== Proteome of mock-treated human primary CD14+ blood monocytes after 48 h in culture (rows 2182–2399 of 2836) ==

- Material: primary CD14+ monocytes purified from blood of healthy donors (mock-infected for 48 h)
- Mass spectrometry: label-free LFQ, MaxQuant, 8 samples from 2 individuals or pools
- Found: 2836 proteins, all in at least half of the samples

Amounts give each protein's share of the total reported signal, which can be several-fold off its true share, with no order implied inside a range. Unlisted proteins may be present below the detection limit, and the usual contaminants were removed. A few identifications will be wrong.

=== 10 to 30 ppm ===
symbol	protein
ABCF2	ATP-binding cassette sub-family F member 2
ABCF3	ATP-binding cassette sub-family F member 3
ABRACL	Costars family protein ABRACL
ACAD8	Isobutyryl-CoA dehydrogenase, mitochondrial
ACIN1	Apoptotic chromatin condensation inducer in the nucleus
ACTR10	Actin-related protein 10
AGA	N(4)-(beta-N-acetylglucosaminyl)-L-asparaginase
AHCYL2	Adenosylhomocysteinase 3
AKT2	RAC-beta serine/threonine-protein kinase
ALG2	Alpha-1,3/1,6-mannosyltransferase ALG2
ANTXR2	Anthrax toxin receptor 2
APOBEC3C	DNA dC->dU-editing enzyme APOBEC-3C
ARL3	ADP-ribosylation factor-like protein 3
ARMH3	Armadillo-like helical domain-containing protein 3
ATP11A	Phospholipid-transporting ATPase IH
BCLAF1	Bcl-2-associated transcription factor 1
BUD31	Protein BUD31 homolog
C11orf54	Ester hydrolase C11orf54
CAMK1	Calcium/calmodulin-dependent protein kinase type 1
CARD9	Caspase recruitment domain-containing protein 9
CASP3	Caspase-3
CCNY	Cyclin-Y
CCR1	C-C chemokine receptor type 1
CDA	Cytidine deaminase
CFAP20	Cilia- and flagella-associated protein 20
CHMP3	Charged multivesicular body protein 3
CIAO2A	Cytosolic iron-sulfur assembly component 2A
CLASP2	CLIP-associating protein 2
CLPB	Mitochondrial disaggregase
CLPP	ATP-dependent Clp protease proteolytic subunit, mitochondrial
CLPTM1L	Lipid scramblase CLPTM1L
CMAS	N-acylneuraminate cytidylyltransferase
COPS7B	COP9 signalosome complex subunit 7b
COX7A2L	Cytochrome c oxidase subunit 7A2-like, mitochondrial
COX7C	Cytochrome c oxidase subunit 7C, mitochondrial
CPSF1	Cleavage and polyadenylation specificity factor subunit 1
CPSF3	Cleavage and polyadenylation specificity factor subunit 3
CRTAP	Cartilage-associated protein
CSTF3	Cleavage stimulation factor subunit 3
CTBS	Di-N-acetylchitobiase
CYB561D2	Transmembrane reductase CYB561D2
DBR1	Lariat debranching enzyme
DDX42	ATP-dependent RNA helicase DDX42
DHODH	Dihydroorotate dehydrogenase (quinone), mitochondrial
DHX29	ATP-dependent RNA helicase DHX29
DIAPH2	Protein diaphanous homolog 2
DNAJC7	DnaJ homolog subfamily C member 7
DNPH1	5-hydroxymethyl-dUMP N-hydrolase
DOCK10	Dedicator of cytokinesis protein 10
DSTN	Destrin
EFR3A	Protein EFR3 homolog A
EIF2B2	Translation initiation factor eIF2B subunit beta
EIF2B3	Translation initiation factor eIF2B subunit gamma
EIF2B5	Translation initiation factor eIF2B subunit epsilon
EML4	Echinoderm microtubule-associated protein-like 4
ERLEC1	Endoplasmic reticulum lectin 1
ERMP1	Endoplasmic reticulum metallopeptidase 1
EXOC3	Exocyst complex component 3
FAM114A2	Protein FAM114A2
FAM91A1	Protein FAM91A1
FRYL	Protein furry homolog-like
FYN	Tyrosine-protein kinase Fyn
G3BP2	Ras GTPase-activating protein-binding protein 2
GABARAP/GABARAPL1	Gamma-aminobutyric acid receptor-associated protein
GALNT1	Polypeptide N-acetylgalactosaminyltransferase 1
GDAP2	Ganglioside-induced differentiation-associated protein 2
GGA2	ADP-ribosylation factor-binding protein GGA2
GIMAP7	GTPase IMAP family member 7
GK2	Glycerol kinase 2
GLA	Alpha-galactosidase A
GLG1	Golgi apparatus protein 1
GMPR2	GMP reductase 2
GNL1	Guanine nucleotide-binding protein-like 1
GPAA1	GPI-anchor transamidase component GPAA1
GPAT3	Glycerol-3-phosphate acyltransferase 3
GSTZ1	Maleylacetoacetate isomerase
GUK1	Guanylate kinase
HACD2	Very-long-chain (3R)-3-hydroxyacyl-CoA dehydratase 2
HACD4	Very-long-chain (3R)-3-hydroxyacyl-CoA dehydratase 4
HBS1L	HBS1-like protein
HERC4	Probable E3 ubiquitin-protein ligase HERC4
HLA-DMA	HLA class II histocompatibility antigen, DM alpha chain
HMOX2	Heme oxygenase 2
HSPA14	Heat shock 70 kDa protein 14
HSPB1	Heat shock protein beta-1
IAH1	Isoamyl acetate-hydrolyzing esterase 1 homolog
IBA57	Iron-sulfur cluster assembly factor IBA57, mitochondrial
IER3IP1	Immediate early response 3-interacting protein 1
IFI35	Interferon-induced 35 kDa protein
IFIT2	Interferon-induced protein with tetratricopeptide repeats 2
IFIT5	Interferon-induced protein with tetratricopeptide repeats 5
IGHG1/IGHG4/IGHG3	Immunoglobulin gamma-1 heavy chain
IK	Protein Red
INPPL1	Phosphatidylinositol 3,4,5-trisphosphate 5-phosphatase 2
IRAK4	Interleukin-1 receptor-associated kinase 4
ITPR1	Inositol 1,4,5-trisphosphate-gated calcium channel ITPR1
KDM1A	Lysine-specific histone demethylase 1A
KDSR	3-ketodihydrosphingosine reductase
KIAA0930	Uncharacterized protein KIAA0930
KPNA3	Importin subunit alpha-4
LANCL1	Glutathione S-transferase LANCL1
LANCL2	LanC-like protein 2
LIPA	Lysosomal acid lipase/cholesteryl ester hydrolase
LRRC40	Leucine-rich repeat-containing protein 40
LSM8	U6 snRNA-associated Sm-like protein LSm8
LUC7L3	Luc7-like protein 3
MAN2A1	Alpha-mannosidase 2
MAP2K4	Dual specificity mitogen-activated protein kinase kinase 4
MAP4K4/MINK1/TNIK	Mitogen-activated protein kinase kinase kinase kinase 4
MCM2	DNA replication licensing factor MCM2
METAP1	Methionine aminopeptidase 1
MLYCD	Malonyl-CoA decarboxylase, mitochondrial
MRPL21	Large ribosomal subunit protein bL21m
MRPL38	Large ribosomal subunit protein mL38
MRPL39	Large ribosomal subunit protein mL39
MRPL4	Large ribosomal subunit protein uL4m
MRPS17	Small ribosomal subunit protein uS17m
MRPS23	Small ribosomal subunit protein mS23
MTX1	Metaxin-1
MYG1	MYG1 exonuclease
NAA10	N-alpha-acetyltransferase 10
NADK	NAD kinase
NAE1	NEDD8-activating enzyme E1 regulatory subunit
NCSTN	Nicastrin
NDUFA5	NADH dehydrogenase [ubiquinone] 1 alpha subcomplex subunit 5
NLRX1	NLR family member X1
NPEPL1	Probable aminopeptidase NPEPL1
NUDCD1	NudC domain-containing protein 1
OGFRL1	Opioid growth factor receptor-like protein 1
PACS1	Phosphofurin acidic cluster sorting protein 1
PAK1	Serine/threonine-protein kinase PAK 1
PANK4	4'-phosphopantetheine phosphatase
PARVB	Beta-parvin
PCCB	Propionyl-CoA carboxylase beta chain, mitochondrial
PDK3	[Pyruvate dehydrogenase (acetyl-transferring)] kinase isozyme 3, mitochondrial
PIN1	Peptidyl-prolyl cis-trans isomerase NIMA-interacting 1
PIP4P1	Type 1 phosphatidylinositol 4,5-bisphosphate 4-phosphatase
PLAA	Phospholipase A-2-activating protein
PLXNC1	Plexin-C1
PML	Protein PML
PMM2/PMM1	Phosphomannomutase 2
POGLUT3	Protein O-glucosyltransferase 3
POLR2A	DNA-directed RNA polymerase II subunit RPB1
PON2	Serum paraoxonase/arylesterase 2
PPID	Peptidyl-prolyl cis-trans isomerase D
PPIH	Peptidyl-prolyl cis-trans isomerase H
PPP1R18	Phostensin
PRAM1	PML-RARA-regulated adapter molecule 1
PRKAA1	5'-AMP-activated protein kinase catalytic subunit alpha-1
PRKACB	cAMP-dependent protein kinase catalytic subunit beta
PSME3	Proteasome activator complex subunit 3
PSTPIP2	Proline-serine-threonine phosphatase-interacting protein 2
PTEN	Phosphatidylinositol 3,4,5-trisphosphate 3-phosphatase and dual-specificity protein phosphatase PTEN
PTRH2	Peptidyl-tRNA hydrolase 2, mitochondrial
RAB34	Ras-related protein Rab-34
RAB43	Ras-related protein Rab-43
RAD21/RAD21L1	Double-strand-break repair protein rad21 homolog
RASGRP4	RAS guanyl-releasing protein 4
RBPJ	Recombining binding protein suppressor of hairless
RGS14	Regulator of G-protein signaling 14
RNASEH2C	Ribonuclease H2 subunit C
RPL36	Large ribosomal subunit protein eL36
RPL38	Large ribosomal subunit protein eL38
RPS6KA4/RPS6KA5	Ribosomal protein S6 kinase alpha-4
RXRA/RXRG/RXRB	Retinoic acid receptor RXR-alpha
SAR1B	Small COPII coat GTPase SAR1B
SF3B6	Splicing factor 3B subunit 6
SH3GL1/SH3GL2	Endophilin-A2
SIPA1	Signal-induced proliferation-associated protein 1
SKIC2	Superkiller complex protein 2
SKIC3	Superkiller complex protein 3
SLC15A3	Solute carrier family 15 member 3
SLC27A4	Long-chain fatty acid transport protein 4
SLC2A6	Solute carrier family 2, facilitated glucose transporter member 6
SLC7A5/SLC7A7/SLC7A6	Large neutral amino acids transporter small subunit 1
SNAP23	Synaptosomal-associated protein 23
SNF8	Vacuolar-sorting protein SNF8
SNRPF	Small nuclear ribonucleoprotein F
SNRPG/SNRPGP15	Small nuclear ribonucleoprotein G
SNW1	SNW domain-containing protein 1
SNX12	Sorting nexin-12
SNX17	Sorting nexin-17
SPART	Spartin
SPRYD4	SPRY domain-containing protein 4
SRGAP2/SRGAP1	SLIT-ROBO Rho GTPase-activating protein 2
SRP9	Signal recognition particle 9 kDa protein
SYNE1	Nesprin-1
SYNGR1	Synaptogyrin-1
SYVN1	E3 ubiquitin-protein ligase synoviolin
TBC1D1	TBC1 domain family member 1
TBC1D2	TBC1 domain family member 2A
TCERG1	Transcription elongation regulator 1
TGFBI	Transforming growth factor-beta-induced protein ig-h3
THOC1	THO complex subunit 1
THOC5	THO complex subunit 5
THOC6	THO complex subunit 6
TMEM160	Transmembrane protein 160
TMEM176B	Transmembrane protein 176B
TMLHE	Trimethyllysine dioxygenase, mitochondrial
TNS3	Tensin-3
TRABD	TraB domain-containing protein
TRAPPC12	Trafficking protein particle complex subunit 12
TRAPPC13	Trafficking protein particle complex subunit 13
TRAPPC8	Trafficking protein particle complex subunit 8
TSG101	Tumor susceptibility gene 101 protein
TTC38	Tetratricopeptide repeat protein 38
TUBGCP3	Gamma-tubulin complex component 3
UFD1	Ubiquitin recognition factor in ER-associated degradation protein 1
UGDH	UDP-glucose 6-dehydrogenase
USP10	Ubiquitin carboxyl-terminal hydrolase 10
USP24	Ubiquitin carboxyl-terminal hydrolase 24
USP4	Ubiquitin carboxyl-terminal hydrolase 4
VPS33B	Vacuolar protein sorting-associated protein 33B
VPS53	Vacuolar protein sorting-associated protein 53 homolog
WDR77	Methylosome protein WDR77
WDR91	WD repeat-containing protein 91
XRCC4	DNA repair protein XRCC4
YKT6	Synaptobrevin homolog YKT6